cggR, Central glycolytic genes regulator in Bacillus subtilis

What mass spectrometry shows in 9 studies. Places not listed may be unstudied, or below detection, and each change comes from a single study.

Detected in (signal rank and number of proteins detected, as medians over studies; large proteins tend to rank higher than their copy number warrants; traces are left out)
• spores	no. 590 of 1800 (1 study)
• pellicle biofilm	no. 900 of 2500 (1 study)
• cultured cells	no. 860 of 1700 (6 studies, 430 to 1000)
• spores and germinating cells	no. 970 of 1500 (1 study)

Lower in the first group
• 20 h vs 8 h of biofilm growth, in pellicle biofilm of Bacillus subtilis NCIB 3610: 1.8-fold (n=3)
• 32 h vs 8 h of biofilm growth, in pellicle biofilm of Bacillus subtilis NCIB 3610: 2.3-fold (n=3)